# Saccharomyces cerevisiae CDC37 (Hsp90 co-chaperone Cdc37)

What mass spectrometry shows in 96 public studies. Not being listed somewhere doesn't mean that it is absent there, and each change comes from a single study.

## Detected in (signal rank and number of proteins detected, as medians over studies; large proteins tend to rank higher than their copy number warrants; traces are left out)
  meiotic cells — no. 420 of 2600 (1 study)
  colonies — no. 410 of 2500 (1 study)
  cultured cells — no. 610 of 3000 (84 studies, middle half 470 to 760)

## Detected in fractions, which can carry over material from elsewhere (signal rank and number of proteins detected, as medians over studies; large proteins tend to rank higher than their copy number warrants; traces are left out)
  cultured cells, soluble fraction — no. 430 of 2700 (2 studies, 370 to 500)
  cultured cells, cytosol — no. 470 of 2600 (1 study)
  cultured cells, nucleus — no. 840 of 3300 (1 study)

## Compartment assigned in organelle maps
  cytosol — yeast cells

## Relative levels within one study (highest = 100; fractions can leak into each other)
  fractions of cultured cells: whole 100, ER membranes, Rtn1 immunoisolation 47, crude membranes 31, carbonate-washed membranes 27
  fractions of cultured cells: 30 kDa filter retentate 100, 50 kDa filter retentate 82, 100 kDa filter retentate 35
  fractions of cultured cells: cytosol 100, 3,000 g pellet 23, 1,000 g pellet 20, 24,000 g pellet 19, down to 78,000 g pellet 4

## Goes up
  wild-type Saccharomyces cerevisiae cells grown in SCD medium; tunicamycin (4 h) vs untreated: 1.8-fold (n=4)
  wild-type Saccharomyces cerevisiae cells grown in SCD medium; tunicamycin (4 h) vs untreated, in rpn4 deletion cells: 1.5-fold (n=4)
  BY4741 yeast cells; NatB catalytic subunit (naa20) knockout vs wild type, both in synthetic complete medium at 30 °C: 1.9-fold (n=4)
  chromatin fraction of alpha-factor G1-arrested Saccharomyces cerevisiae cells; Zeocin vs untreated, in wild-type cells: 1.4-fold (n=3)
  Saccharomyces cerevisiae cells; 42 °C for 60 min vs 25 °C, Hsf1-depleted Msn2/4-deleted cells: 2-fold (n=3)
  Saccharomyces cerevisiae cells; 37 °C for 60 min vs 25 °C, Hsf1-depleted Msn2/4-deleted cells: 2-fold (n=3)
  Saccharomyces cerevisiae cells; Hsf1 depletion with Msn2/Msn4 deletion vs wild type, at 37 °C for 60 min: 2.5-fold (n=3)
  sucrose gradient fractions of formaldehyde-crosslinked cytoplasmic extracts from Saccharomyces cerevisiae BY4741 cells; 10 mM 3-AT (15 min) vs untreated, monosome fraction: 2.7-fold (n=4)
  diploid SK1 budding yeast cells; 10 h vs 0 h in sporulation medium: 1.9-fold (n=3)
  clarified lysate of Saccharomyces cerevisiae BY4742 cells from log-phase culture; desiccated and rehydrated soluble fraction vs total lysate: 1.9-fold (n=3)
  whole-cell homogenate of Saccharomyces cerevisiae (strain SSY122) cells grown in SCD medium; 8 mM DTT (2 h) vs untreated: 1.7-fold (n=3)
  whole-cell homogenate of Saccharomyces cerevisiae (strain SSY122) cells grown in SCD medium; 2 ug/ml tunicamycin (3 h) vs untreated: 1.8-fold (n=3)
  haploid Saccharomyces cerevisiae cells grown in SCD medium; prior heat shock vs no heat shock, 1 h glucose starvation: 1.7-fold (n=4)
  haploid Saccharomyces cerevisiae cells grown in SCD medium; prior heat shock vs no heat shock, 20 h glucose starvation: 1.7-fold (n=4)
  mitochondria isolated from Saccharomyces cerevisiae YPH499 cells; 37 °C vs 23 °C in wild type: 2-fold (n=4)

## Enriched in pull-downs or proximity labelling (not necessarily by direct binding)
  cobalt-affinity pull-downs from UV-irradiated Saccharomyces cerevisiae W303 cells; His-Hsp90-Bpa pull-down vs untagged strain pull-down: quantified only in Hsp90-Bpa (n=3)
  streptavidin pull-downs of desthiobiotin-labeled proteins from Saccharomyces cerevisiae cells; DestniID-Odc1 proximity labeling vs empty-vector control: quantified only in DestniID-Odc1 (n=3)

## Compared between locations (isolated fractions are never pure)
  Saccharomyces cerevisiae cells expressing Elo3 bait grown in SCD complete medium; Elo3-isolated ER membranes vs whole cell lysate: 3.2-fold lower (n=3)
  Saccharomyces cerevisiae cells expressing Rtn1 bait grown in SCD complete medium; Rtn1-isolated ER membranes vs whole cell lysate: 3.1-fold lower (n=3)

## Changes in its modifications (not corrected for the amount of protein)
  S14 phosphorylation (P06101): Saccharomyces cerevisiae cells grown in SD medium; heat shock vs exponential growth, both untreated: 3.3-fold higher (n=3)
  S14 phosphorylation (P06101): Saccharomyces cerevisiae BY4741 cells; starvation vs exponential growth: 5.3-fold lower (n=2)
  S17 phosphorylation (P06101): Saccharomyces cerevisiae cells grown in SD medium; 8 days of starvation vs exponential growth, both untreated: 3.7-fold higher (n=3)
  S17 phosphorylation (P06101): Saccharomyces cerevisiae cells grown in SD medium; heat shock vs exponential growth, both untreated: 3.6-fold higher (n=3)
  S17 phosphorylation (P06101): Saccharomyces cerevisiae BY4741 cells; starvation vs exponential growth: 4.5-fold higher (n=2)
  S172 phosphorylation (P06101): Saccharomyces cerevisiae cells grown in SD medium; 8 days of starvation vs exponential growth, both untreated: quantified only in day 8 untreated (n=3)
  S172 phosphorylation (P06101): Saccharomyces cerevisiae cells grown in SD medium; heat shock vs exponential growth, both untreated: quantified only in heat shock untreated (n=3)